GLYMA_16G088200, Peptidylprolyl isomerase, Glycine max

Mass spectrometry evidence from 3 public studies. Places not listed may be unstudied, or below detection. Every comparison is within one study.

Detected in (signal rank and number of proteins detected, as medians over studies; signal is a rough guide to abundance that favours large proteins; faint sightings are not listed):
• radicle; rank 380 of 3100 (1 study)
• root; rank 1000 of 5500 (1 study)
• tofu; rank 670 of 1300 (1 study)